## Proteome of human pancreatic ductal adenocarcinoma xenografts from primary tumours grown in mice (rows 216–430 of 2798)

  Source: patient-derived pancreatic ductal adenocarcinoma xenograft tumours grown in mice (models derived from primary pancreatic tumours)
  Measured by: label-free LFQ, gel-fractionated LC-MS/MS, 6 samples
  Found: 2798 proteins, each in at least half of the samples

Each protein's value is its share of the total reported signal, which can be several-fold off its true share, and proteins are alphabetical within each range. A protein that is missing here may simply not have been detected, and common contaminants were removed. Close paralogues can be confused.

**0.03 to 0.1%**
symbol	name	matched species
ACAA2	3-ketoacyl-CoA thiolase, mitochondrial	Homo sapiens
ACAD9	Complex I assembly factor ACAD9, mitochondrial	Homo sapiens
ACADVL	Very long-chain specific acyl-CoA dehydrogenase, mitochondrial	Homo sapiens
ACO2	Aconitate hydratase, mitochondrial	Homo sapiens
Ahcy	Adenosylhomocysteinase	Mus musculus
Ahsg	Alpha-2-HS-glycoprotein	Mus musculus
AK4	Adenylate kinase 4, mitochondrial	Homo sapiens
AKR1A1	Aldo-keto reductase family 1 member A1	Homo sapiens
ANXA11	Annexin A11	Homo sapiens
Anxa6	Annexin	Mus musculus
Apcs	Serum amyloid P-component	Mus musculus
APMAP	Adipocyte plasma membrane-associated protein	Homo sapiens
APRT	Adenine phosphoribosyltransferase	Homo sapiens
ARHGDIA	Rho GDP-dissociation inhibitor 1	Homo sapiens
Arhgdib	Rho GDP-dissociation inhibitor 2	Mus musculus
Arpc3	Actin-related protein 2/3 complex subunit 3	Mus musculus
ARPC5	Actin-related protein 2/3 complex subunit 5	Homo sapiens
ASS1	Argininosuccinate synthase	Homo sapiens
ATIC	Bifunctional purine biosynthesis protein ATIC	Homo sapiens
ATP5F1C	ATP synthase F(1) complex subunit gamma, mitochondrial	Homo sapiens
ATP5MG	ATP synthase F(0) complex subunit g, mitochondrial	Homo sapiens
ATP5PD	ATP synthase peripheral stalk subunit d, mitochondrial	Homo sapiens
ATP5PO	ATP synthase peripheral stalk subunit OSCP, mitochondrial	Homo sapiens
BANF1	Barrier-to-autointegration factor	Homo sapiens
BCAP31	B-cell receptor-associated protein 31	Homo sapiens
BLVRB	Flavin reductase (NADPH)	Homo sapiens
BOLA2	BolA-like protein 2	Homo sapiens
C4b	Complement C4-B	Mus musculus
Cald1	Protein Cald1	Mus musculus
CALR	Calreticulin	Homo sapiens
CAND1/CAND2	Cullin-associated NEDD8-dissociated protein 1	Homo sapiens
CANX/CLGN	Calnexin	Homo sapiens
CAPG	Macrophage-capping protein	Homo sapiens
CAPN1	Calpain-1 catalytic subunit	Homo sapiens
CAPN2	Calpain-2 catalytic subunit	Homo sapiens
CAPZA1	F-actin-capping protein subunit alpha-1	Homo sapiens
Capza2	F-actin-capping protein subunit alpha-2	Mus musculus
CCT2	T-complex protein 1 subunit beta	Homo sapiens
CCT3	T-complex protein 1 subunit gamma	Homo sapiens
CCT5	T-complex protein 1 subunit epsilon	Homo sapiens
CCT8	T-complex protein 1 subunit theta	Homo sapiens
CD59	CD59 glycoprotein	Homo sapiens
Ces1c	Carboxylesterase 1C	Mus musculus
Cfl1	Cofilin-1	Mus musculus
CISD1	CDGSH iron-sulfur domain-containing protein 1	Homo sapiens
Ckap4	Cytoskeleton-associated protein 4	Mus musculus
Ckb	Creatine kinase B-type	Mus musculus
CLIC4	Chloride intracellular channel protein 4	Homo sapiens
CNDP2	Cytosolic non-specific dipeptidase	Homo sapiens
COPA	Coatomer subunit alpha	Homo sapiens
COPB1	Coatomer subunit beta	Homo sapiens
COPB2	Coatomer subunit beta'	Homo sapiens
COPG1	Coatomer subunit gamma-1	Homo sapiens
Cox4i1	Cytochrome c oxidase subunit 4 isoform 1, mitochondrial	Mus musculus
COX6B1	Cytochrome c oxidase subunit 6B1	Homo sapiens
COX6C	Cytochrome c oxidase subunit 6C	Homo sapiens
Cp	Ceruloplasmin	Mus musculus
CRABP2	Cellular retinoic acid-binding protein 2	Homo sapiens
CRYZ	Quinone oxidoreductase	Homo sapiens
CS	Citrate synthase, mitochondrial	Homo sapiens
CTNNA1/CTNNA3	Catenin alpha-1	Homo sapiens
CTNND1	Catenin delta-1	Homo sapiens
CTSB	Cathepsin B	Homo sapiens
CTSC	Dipeptidyl peptidase 1	Homo sapiens
Ctss	Cathepsin S	Mus musculus
Ctsz	Cathepsin Z	Mus musculus
CYB5A	Cytochrome b5	Homo sapiens
Cyb5r3	NADH-cytochrome b5 reductase 3	Mus musculus
CYC1	Cytochrome c1, heme protein, mitochondrial	Homo sapiens
DARS1	Aspartate--tRNA ligase, cytoplasmic	Homo sapiens
DBI	Acyl-CoA-binding protein	Homo sapiens
DDT/DDTL	D-dopachrome decarboxylase	Homo sapiens
DECR1	2,4-dienoyl-CoA reductase [(3E)-enoyl-CoA-producing], mitochondrial	Homo sapiens
DHX9	ATP-dependent RNA helicase A	Homo sapiens
Dld	Dihydrolipoyl dehydrogenase, mitochondrial	Mus musculus
DNM2	Dynamin-2	Homo sapiens
Dpysl2	Dihydropyrimidinase-related protein 2	Mus musculus
DSP	Desmoplakin	Homo sapiens
ECHS1	Enoyl-CoA hydratase, mitochondrial	Homo sapiens
EEF1B2	Elongation factor 1-beta	Homo sapiens
EIF4H	Eukaryotic translation initiation factor 4H	Homo sapiens
EIF6	Eukaryotic translation initiation factor 6	Homo sapiens
Eno1	Alpha-enolase	Mus musculus
EPPK1	Epiplakin	Homo sapiens
ERO1A	ERO1-like protein alpha	Homo sapiens
Erp29	Endoplasmic reticulum resident protein 29	Mus musculus
ETFA	Electron transfer flavoprotein subunit alpha, mitochondrial	Homo sapiens
ETHE1	Persulfide dioxygenase ETHE1, mitochondrial	Homo sapiens
FAM3C	Protein FAM3C	Homo sapiens
FASN	Fatty acid synthase	Homo sapiens
FKBP3	Peptidyl-prolyl cis-trans isomerase FKBP3	Homo sapiens
Flna	Filamin-A	Mus musculus
FSCN1	Fascin	Homo sapiens
Gal3st4	Protein Gal3st4	Mus musculus
Gdi2	Rab GDP dissociation inhibitor beta	Mus musculus
GFPT1	Glutamine--fructose-6-phosphate aminotransferase [isomerizing] 1	Homo sapiens
GLO1	Lactoylglutathione lyase	Homo sapiens
Gm20390	Nucleoside diphosphate kinase	Mus musculus
GNAI2	Guanine nucleotide-binding protein G(i) subunit alpha-2	Homo sapiens
GNG12	Guanine nucleotide-binding protein G(I)/G(S)/G(O) subunit gamma-12	Homo sapiens
GOT2	Aspartate aminotransferase, mitochondrial	Homo sapiens
Gpx1	Glutathione peroxidase 1	Mus musculus
Grn	Progranulin	Mus musculus
Gsn	Gelsolin	Mus musculus
Gstm2/Gstm7/Gstm6	Glutathione S-transferase Mu 2	Mus musculus
Gstp1/Gstp2	Glutathione S-transferase P 1	Mus musculus
H1-5	Histone H1.5	Homo sapiens
HADHA	Trifunctional enzyme subunit alpha, mitochondrial	Homo sapiens
HADHB	Trifunctional enzyme subunit beta, mitochondrial	Homo sapiens
HDHD3	Haloacid dehalogenase-like hydrolase domain-containing protein 3	Homo sapiens
Hexb	Beta-hexosaminidase subunit beta	Mus musculus
HLA-A	HLA class I histocompatibility antigen, A alpha chain	Homo sapiens
HMGB2	High mobility group protein B2	Homo sapiens
HNRNPAB	Heterogeneous nuclear ribonucleoprotein A/B	Homo sapiens
HNRNPL	Heterogeneous nuclear ribonucleoprotein L	Homo sapiens
Hprt1	Hypoxanthine-guanine phosphoribosyltransferase	Mus musculus
HSD17B10	3-hydroxyacyl-CoA dehydrogenase type-2	Homo sapiens
Hspg2	Basement membrane-specific heparan sulfate proteoglycan core protein	Mus musculus
Idh1	Isocitrate dehydrogenase [NADP] cytoplasmic	Mus musculus
ILF3	Interleukin enhancer-binding factor 3	Homo sapiens
Kpnb1	Importin subunit beta-1	Mus musculus
LAP3	Cytosol aminopeptidase	Homo sapiens
LASP1	LIM and SH3 domain protein 1	Homo sapiens
Ldha	L-lactate dehydrogenase A chain	Mus musculus
LGALS3BP	Galectin-3-binding protein	Homo sapiens
LIMA1	LIM domain and actin-binding protein 1	Homo sapiens
Lrp1	Prolow-density lipoprotein receptor-related protein 1	Mus musculus
LRPPRC	Leucine-rich PPR motif-containing protein, mitochondrial	Homo sapiens
MACROH2A1	Core histone macro-H2A.1	Homo sapiens
Mapre1	Microtubule-associated protein RP/EB family member 1	Mus musculus
MATR3	Matrin-3	Homo sapiens
MGST3	Glutathione S-transferase 3, mitochondrial	Homo sapiens
MT-CO2	Cytochrome c oxidase subunit 2	Homo sapiens
MTPN	Myotrophin	Homo sapiens
MUC1	Mucin-1	Homo sapiens
Mug1/Mug2	Murinoglobulin-1	Mus musculus
Myh4	Myosin-4	Mus musculus
MYOF	Myoferlin	Homo sapiens
NANS	N-acetylneuraminate-9-phosphate synthase	Homo sapiens
NPEPPS/NPEPPSL1	Puromycin-sensitive aminopeptidase	Homo sapiens
NUP205	Nuclear pore complex protein Nup205	Homo sapiens
OTUB1	Ubiquitin thioesterase OTUB1	Homo sapiens
P4hb	Protein disulfide-isomerase	Mus musculus
PCNA	Proliferating cell nuclear antigen	Homo sapiens
PDCD6IP	Programmed cell death 6-interacting protein	Homo sapiens
Pebp1	Phosphatidylethanolamine-binding protein 1	Mus musculus
PFKP	ATP-dependent 6-phosphofructokinase, platelet type	Homo sapiens
PGD	6-phosphogluconate dehydrogenase, decarboxylating	Homo sapiens
PGLS	6-phosphogluconolactonase	Homo sapiens
PGRMC1	Membrane-associated progesterone receptor component 1	Homo sapiens
PIGR	Polymeric immunoglobulin receptor	Homo sapiens
Pkm	Pyruvate kinase PKM	Mus musculus
Plec	Plectin	Mus musculus
PLP2	Proteolipid protein 2	Homo sapiens
PLS3	Plastin-3	Homo sapiens
PNP	Purine nucleoside phosphorylase	Homo sapiens
Ppia	Peptidyl-prolyl cis-trans isomerase A	Mus musculus
PPP1CA	Serine/threonine-protein phosphatase PP1-alpha catalytic subunit	Homo sapiens
PPP2R1A	Serine/threonine-protein phosphatase 2A 65 kDa regulatory subunit A alpha isoform	Homo sapiens
PRDX4	Peroxiredoxin-4	Homo sapiens
Prdx6	Peroxiredoxin-6	Mus musculus
Psma4	Proteasome subunit alpha type-4	Mus musculus
PSMB1	Proteasome subunit beta type-1	Homo sapiens
PSMB2	Proteasome subunit beta type-2	Homo sapiens
PSME2	Proteasome activator complex subunit 2	Homo sapiens
PTBP1	Polypyrimidine tract-binding protein 1	Homo sapiens
RAB5C	Ras-related protein Rab-5C	Homo sapiens
Ranbp1	Ran-specific GTPase-activating protein	Mus musculus
RBM3	RNA-binding protein 3	Homo sapiens
Rbp1	Retinol-binding protein 1	Mus musculus
Rpl17	Large ribosomal subunit protein uL22	Mus musculus
RPL18	Large ribosomal subunit protein eL18	Homo sapiens
Rpl21	Large ribosomal subunit protein eL21	Mus musculus
RPL27A	Large ribosomal subunit protein uL15	Homo sapiens
RPL4	Large ribosomal subunit protein uL4	Homo sapiens
RPL5	Large ribosomal subunit protein uL18	Homo sapiens
RPL9	Large ribosomal subunit protein uL6	Homo sapiens
RPLP0	Large ribosomal subunit protein uL10	Homo sapiens
RPLP1	Large ribosomal subunit protein P1	Homo sapiens
RPS21	Small ribosomal subunit protein eS21	Homo sapiens
RRBP1/NIN	Ribosome-binding protein 1	Homo sapiens
RTN4	Reticulon-4	Homo sapiens
S100A16	Protein S100-A16	Homo sapiens
S100a8	Protein S100-A8	Mus musculus
SDHA	Succinate dehydrogenase [ubiquinone] flavoprotein subunit, mitochondrial	Homo sapiens
Sept7	Septin-7	Mus musculus
SEPTIN2	Septin-2	Homo sapiens
Serpina1b/Serpina1e	Alpha-1-antitrypsin 1-2	Mus musculus
SERPINB1	Leukocyte elastase inhibitor	Homo sapiens
SERPINB6	Serpin B6	Homo sapiens
SFPQ	Splicing factor, proline- and glutamine-rich	Homo sapiens
SH3BGRL	Adapter SH3BGRL	Homo sapiens
SHMT2	Serine hydroxymethyltransferase, mitochondrial	Homo sapiens
SLIRP	SRA stem-loop-interacting RNA-binding protein, mitochondrial	Homo sapiens
SND1	Staphylococcal nuclease domain-containing protein 1	Homo sapiens
Sod1	Superoxide dismutase [Cu-Zn]	Mus musculus
SQOR	Sulfide:quinone oxidoreductase, mitochondrial	Homo sapiens
SSBP1	Single-stranded DNA-binding protein, mitochondrial	Homo sapiens
STIP1	Stress-induced-phosphoprotein 1	Homo sapiens
TBCA	Tubulin-specific chaperone A	Homo sapiens
TCP1	T-complex protein 1 subunit alpha	Homo sapiens
TGFBI	Transforming growth factor-beta-induced protein ig-h3	Homo sapiens
TGM2/TGM5	Protein-glutamine gamma-glutamyltransferase 2	Homo sapiens
Thy1	Thy-1 membrane glycoprotein	Mus musculus
Tpm1	Tropomyosin alpha-1 chain	Mus musculus
TPT1/TPT1P8	Translationally-controlled tumor protein	Homo sapiens
TSN	Translin	Homo sapiens
TXNDC17	Thioredoxin domain-containing protein 17	Homo sapiens
UGDH	UDP-glucose 6-dehydrogenase	Homo sapiens
UQCRB	Cytochrome b-c1 complex subunit 7	Homo sapiens
UQCRC1	Cytochrome b-c1 complex subunit 1, mitochondrial	Homo sapiens
VAMP8	Vesicle-associated membrane protein 8	Homo sapiens
Vat1	Synaptic vesicle membrane protein VAT-1 homolog	Mus musculus
VIL1/AVIL	Villin-1	Homo sapiens
Vtn	Vitronectin	Mus musculus